ERP1, Protein ERP1, Saccharomyces cerevisiae

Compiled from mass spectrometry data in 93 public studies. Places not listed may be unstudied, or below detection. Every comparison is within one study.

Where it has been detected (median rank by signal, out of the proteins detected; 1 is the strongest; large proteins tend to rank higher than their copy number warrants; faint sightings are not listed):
• cultured cells	rank 900 of 3100 (77 studies, middle half 700 to 1100)
• meiotic cells	rank 900 of 2600 (1 study)
• colonies	rank 1100 of 2500 (1 study)

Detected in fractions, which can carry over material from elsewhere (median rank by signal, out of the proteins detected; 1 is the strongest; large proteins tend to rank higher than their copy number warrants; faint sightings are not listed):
• cultured cells, vacuolar membrane	rank 180 of 2600 (1 study)
• cultured cells, 6,000 g pellet	rank 260 of 4000 (1 study)
• cultured cells, 12,000 g pellet	rank 250 of 3600 (1 study)
• cultured cells, 24,000 g pellet	rank 290 of 3400 (1 study)
• cultured cells, nucleus	rank 290 of 3300 (1 study)
• cultured cells, insoluble fraction	rank 290 of 3000 (2 studies, 280 to 300)
• cultured cells, 3,000 g pellet	rank 330 of 3900 (1 study)
• cultured cells, 1,000 g pellet	rank 340 of 3900 (1 study)
• cultured cells, ER membranes, Elo3 immunoisolation	rank 280 of 2100 (1 study)
• cultured cells, ER membranes, Rtn1 immunoisolation	rank 270 of 1600 (1 study)
• cultured cells, 78,000 g pellet	rank 370 of 2800 (1 study)
• cultured cells, mitochondria	rank 440 of 2900 (4 studies, 290 to 680)
• cultured cells, carbonate-washed membranes	rank 520 of 2900 (1 study)
• cultured cells, vacuoles	rank 480 of 2000 (2 studies, 420 to 550)
• cultured cells, chromatin	rank 930 of 4000 (1 study)

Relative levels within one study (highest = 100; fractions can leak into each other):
• fractions of cultured cells: ER membranes, Rtn1 immunoisolation 100, carbonate-washed membranes 32, crude membranes 12, whole 3
• fractions of cultured cells: 6,000 g pellet 100, 3,000 g pellet 98, 1,000 g pellet 95, 12,000 g pellet 82, down to cytosol 1

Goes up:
• wild-type Saccharomyces cerevisiae cells grown in SCD medium; tunicamycin (4 h) vs untreated: 1.6x (n=4)
• Saccharomyces cerevisiae chemostat cultures at dilution rate 0.2 per hour; nitrogen limitation (C/N 30) vs carbon limitation: 1.7x (n=2)
• Saccharomyces cerevisiae chemostat cultures at dilution rate 0.2 per hour; nitrogen limitation (C/N 50) vs carbon limitation: 2.2x (n=2)
• whole-cell homogenate of Saccharomyces cerevisiae (strain SSY122) cells grown in SCD medium; 2 ug/ml tunicamycin (3 h) vs untreated: 1.7x (n=3)

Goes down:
• glucose-limited chemostat cultures of Saccharomyces cerevisiae CEN.PK113-7D; two-compartment scale-down system with glucose gradients vs single well-mixed chemostat: 1.6x (n=18)
• Saccharomyces cerevisiae cells; 42 °C for 60 min vs 25 °C, Hsf1-depleted Msn2/4-deleted cells: 1.8x (n=3)
• Saccharomyces cerevisiae cells; 37 °C for 60 min vs 25 °C, Hsf1-depleted Msn2/4-deleted cells: 1.8x (n=3)
• Saccharomyces cerevisiae cells; Hsf1 depletion with Msn2/Msn4 deletion vs wild type, at 37 °C for 60 min: 1.6x (n=3)
• sucrose gradient fractions of formaldehyde-crosslinked cytoplasmic extracts from Saccharomyces cerevisiae BY4741 cells; 0.45 mM H2O2 (15 min) vs untreated, monosome fraction: 2.3x (n=4)
• clarified lysate of Saccharomyces cerevisiae BY4742 cells from log-phase culture; desiccated and rehydrated soluble fraction vs total lysate: 2.4x (n=3)

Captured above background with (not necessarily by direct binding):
• cobalt-affinity pull-downs from UV-irradiated Saccharomyces cerevisiae W303 cells; His-Hsc82 pull-down vs untagged strain pull-down: quantified only in His-Hsc82 WT (n=3)
• anti-ALFA pull-downs from Saccharomyces cerevisiae cells; ALFA-tagged Lcb1 pull-down vs untagged control pull-down: 4.7x (n=3)
• anti-FLAG pull-downs from lysed mitochondria of Saccharomyces cerevisiae; Phb2-FLAG pull-down vs untagged wild-type control, LDS elution: 3x (n=3)

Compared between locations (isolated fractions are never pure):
• Saccharomyces cerevisiae cells expressing Elo3 bait grown in SCD complete medium; Elo3-isolated ER membranes vs whole cell lysate: 15x higher (n=3)
• Saccharomyces cerevisiae cells expressing Rtn1 bait grown in SCD complete medium; Rtn1-isolated ER membranes vs whole cell lysate: 14x higher (n=3)